## Saliva proteome of female Anopheles gambiae mosquitoes infected with Plasmodium falciparum NF54

Female Anopheles gambiae were infected with the human malaria parasite Plasmodium falciparum NF54 by membrane feeding on cultured gametocytes in reconstituted human blood, and then kept until sporozoites had invaded the salivary glands. Saliva was collected by forced salivation into buffer with pilocarpine, which stimulates secretion. Sporozoites inside the salivary gland cavities are injected with saliva during a bite, starting a human infection.

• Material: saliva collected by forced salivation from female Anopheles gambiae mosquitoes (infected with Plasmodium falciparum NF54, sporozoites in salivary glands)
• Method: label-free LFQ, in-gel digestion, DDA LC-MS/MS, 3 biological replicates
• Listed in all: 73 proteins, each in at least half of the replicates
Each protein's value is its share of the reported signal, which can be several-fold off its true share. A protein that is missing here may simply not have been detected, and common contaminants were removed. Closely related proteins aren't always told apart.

1. AGAP006421 antigen 5 related protein 1 [20%]
2. AgaP_AGAP011026 Apyrase [14%]
3. AGAP000607 salivary gland protein 1-like 3 [14%]
4. AGAP009974 Anopheline antiplatelet protein [11%]
5. D7r2 Short form salivary protein D7R2 [6.1%]
6. D7L2 Long form salivary protein D7L2 [3.5%]
7. SG1f Saglin [3.2%]
8. D7r4 Short form salivary protein D7R4 [2.9%]
9. AgaP_AGAP000150 Salivary protein gSG6 [2.6%]
10. AGAP001826 lipophorin [2.3%]
11. AgaP_AGAP001374 Salivary protein TRIO [1.9%]
12. AGAP000548 salivary gland protein 1-like 2 [1.5%]
13. D7r3 Short form salivary protein D7R3 [1.4%]
14. D7L1 Long form salivary protein D7L1 [1.4%]
15. MAL1 Salivary alpha-glucosidase [1.2%]
16. AGAP009917 [1.2%]
17. AGAP008284 D7 short form salivary protein [1.1%]
18. AGAP008216 salivary gland protein 7 [0.97%]
19. AGAP009918 [0.83%]
20. AGAP000609 salivary gland protein 1-like 5 [0.82%]
21. AGAP011971 Ser/Thr protein phosphatase/nucleotidase [0.74%]
22. AGAP000612 salivary gland protein 1 [0.7%]
23. AGAP000611 salivary gland protein 1-like 4 [0.52%]
24. AGAP004977 prophenoloxidase 6 [0.51%]
25. Act5C Actin-5C [0.42%]
26. AGAP000376 Transferrin [0.37%]
27. AGAP006258 prophenoloxidase 2 [0.32%]
28. AGAP029195 Heme peroxidase 12 [0.28%]
29. AGAP007347 Lysozyme c-1 [0.27%]
30. AGAP011369 gelsolin [0.24%]
31. AGAP002465 ferritin heavy chain [0.23%]
32. AGAP002464 secreted ferritin G subunit [0.17%]
33. AGAP003139 serine protease inhibitor (serpin) 9 [0.15%]
34. AGAP004455 3-glucan binding protein [0.15%]
35. AGAP008060 imaginal disc growth factor 2 [0.14%]
36. AGAP010968 CLIP-domain serine protease [0.14%]
37. AGAP008364 thioester-containing protein 15 [0.13%]
38. CLIPB4 CLIP domain-containing serine protease B4 [0.12%]
39. AGAP006278 unspecified product [0.12%]
40. AGAP007406 Elongation factor 1-alpha from Plasmodium falciparum [0.11%]
41. AGAP005822 unspecified product [0.1%]
42. AGAP010658 unspecified product [0.099%, detected in 2 of 3]
43. AGAP009556 unspecified product [0.098%, detected in 2 of 3]
44. AGAP009751 angiotensin-converting enzyme 2 [0.093%]
45. AGAP004334 salivary gland protein 5 [0.091%]
46. AGAP009502 unspecified product [0.087%, detected in 2 of 3]
47. AGAP011789 CLIP-domain serine protease [0.082%]
48. AGAP002032 unspecified product [0.055%]
49. AGAP008061 imaginal disc growth factor 4 [0.053%]
50. AGAP011788 CLIP-domain serine protease [0.049%]
51. AGAP009623 glyceraldehyde 3-phosphate dehydrogenase [0.046%, detected in 2 of 3]
52. AGAP003095 yellow protein [0.041%]
53. AGAP006371 amyrel [0.038%]
54. AGAP007663 unspecified product [0.038%]
55. AGAP009670 serine protease inhibitor (serpin) 4 [0.035%, detected in 2 of 3]
56. AGAP007737 unspecified product [0.033%, detected in 2 of 3]
57. AGAP012616 prophenoloxidase 5 [0.032%]
58. SRPN2 Serine protease inhibitor 2 [0.031%, detected in 2 of 3]
59. AGAP006220 aldehyde oxidase [0.029%, detected in 2 of 3]
60. AGAP001377 serine protease inhibitor (serpin) 11 [0.024%, detected in 2 of 3]
61. CLIPB8 CLIP domain-containing serine protease B8 [0.02%, detected in 2 of 3]
62. AGAP005693 leucine-rich immune protein (Coil-less) [0.019%, detected in 2 of 3]
63. AGAP029732 unspecified product [0.019%, detected in 2 of 3]
64. AGAP002564 fructose biphosphate aldolase [0.018%, detected in 2 of 3]
65. AGAP004596 pyruvate kinase [0.018%, detected in 2 of 3]
66. AGAP009922 salivary purine nucleosidase [0.017%, detected in 2 of 3]
67. AGAP011780 CLIP-domain serine protease [0.014%, detected in 2 of 3]
68. AGAP007643 Tyrosine 3-monooxygenase/tryptophan 5-monooxygenase activation protein, beta polypeptide 2 [0.014%, detected in 2 of 3]
69. AGAP006910 serine protease inhibitor (serpin) 3 [0.011%, detected in 2 of 3]
70. AGAP008369 unspecified product [0.011%, detected in 2 of 3]
71. AGAP007827 Enolase [0.01%, detected in 2 of 3]
72. AGAP007777 unspecified product [0.0083%, detected in 2 of 3]
73. AGAP010815 Thioester-containing protein 1 [0.0082%, detected in 2 of 3]

Antigen 5 related protein 1, apyrase, salivary gland protein 1-like 3 and the antiplatelet protein AAPP lead the ranking, followed by D7 proteins, saglin and gSG6, matching the known anopheline salivary secretome. Actin is also detected, which may point to some cellular material in the collected saliva. Values are each protein's percentage share of total iBAQ in the pooled saliva, not absolute amounts.